PSME1 Proteasome activator complex subunit 1 in Sus scrofa

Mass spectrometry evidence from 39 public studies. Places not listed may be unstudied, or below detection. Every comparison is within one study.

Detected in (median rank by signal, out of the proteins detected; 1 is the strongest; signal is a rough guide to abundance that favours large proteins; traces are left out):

- peripheral blood mononuclear cells: #85 of 2800 (1 study)
- pancreatic ductal organoids: #210 of 8300 (1 study)
- jejunum: #97 of 1300 (1 study)
- duodenum: #180 of 3500 (1 study)
- stomach pylorus: #190 of 3000 (1 study)
- jejunum (Sus scrofa domesticus with Porcine epidemic diarrhea virus): #140 of 1300 (1 study)
- endometrium: #270 of 5100 (1 study)
- proximal colon: #230 of 3500 (1 study)
- stomach fundus: #200 of 2400 (1 study)
- jejunum: #250 of 3500 (1 study)
- cecum: #260 of 3500 (1 study)
- lung upper lobe: #290 of 2900 (1 study)
- lung: #360 of 4600 (1 study)
- lung lower lobe: #310 of 3200 (1 study)
- left ventricle: #410 of 5000 (1 study)
- left atrium: #430 of 5200 (1 study)
- right ventricle: #430 of 5000 (1 study)
- lung: #390 of 4200 (2 studies, 380 to 410)
- right atrium: #440 of 5200 (1 study)
- liver: #420 of 3700 (2 studies, 250 to 600)
- adenohypophysis: #370 of 2600 (1 study)
- distal colon: #440 of 3200 (1 study)
- pancreas: #620 of 6500 (2 studies, 450 to 800)
- airway leukocytes: #410 of 2400 (1 study)
- ileum: #490 of 3300 (1 study)
- pituitary gland: #700 of 6400 (1 study)
- breast: #410 of 2200 (1 study)
- heart left ventricle: #460 of 2400 (2 studies, 280 to 650)
- skeletal muscle: #520 of 2600 (2 studies, 480 to 560)
- liver: #410 of 1500 (1 study)
- anterior pituitary cells: #860 of 6400 (1 study)
- oocytes: #470 of 1700 (1 study)
- fermented sausage (Sus scrofa with Lactococcus lactis): #540 of 1900 (1 study)
- IPEC-J2 cells (Sus scrofa with Salmonella enterica): #630 of 2100 (1 study)
- heart: #510 of 1400 (1 study)
- longissimus dorsi muscle: #1000 of 5100 (1 study)
- IPEC-J2 cells: #650 of 2000 (1 study)
- muscle satellite cells: #800 of 2700 (1 study)
- heart: #710 of 2000 (2 studies, 520 to 890)
- small intestine submucosa: #570 of 1300 (1 study)
- triceps brachii muscle: #500 of 950 (1 study)
- vocal fold: #700 of 1600 (1 study)
- cerebral cortex: #1200 of 4600 (1 study)
- biceps femoris muscle: #600 of 910 (1 study)
- kidney: #1200 of 3300 (1 study)
- caudate nucleus: #1600 of 5100 (1 study)
- glomerulus: #940 of 1400 (1 study)
- granulosa cells: #1600 of 3700 (2 studies, 1300 to 1800)
- skeletal muscle (upper arm): #1100 of 1600 (1 study)
- skeletal muscle (thigh): #1200 of 1700 (1 study)

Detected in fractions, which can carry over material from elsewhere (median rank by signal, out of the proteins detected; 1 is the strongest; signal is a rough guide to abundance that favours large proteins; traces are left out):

- liver, cytosol: #160 of 1300 (1 study)
- breast, decellularized extracellular matrix: #230 of 1300 (1 study)
- kidney, cytosol: #370 of 1600 (1 study)
- gastric parietal cells, tubulovesicles: #520 of 2400 (1 study)
- liver, microsomes: #470 of 1800 (1 study)
- gastric parietal cells, stimulation-associated vesicles: #620 of 2400 (1 study)

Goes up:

- abdominal sepsis with early APRV vs sham laparotomy [blood plasma of female Yorkshire pigs depleted of abundant proteins, 36 h into the experiment]: 5.3× (n=4)
- 6 months vs 0 months old, large-body Lijiang pigs [longissimus dorsi muscle of large-body Lijiang pigs]: 1.7× (n=3)
- 6 months vs 0 months old, small-body Lijiang pigs [longissimus dorsi muscle of small-body Lijiang pigs]: 1.6× (n=3)

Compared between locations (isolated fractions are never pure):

- jejunum vs proximal colon [gastrointestinal mucus of adult pig]: 1.5× higher (n=3)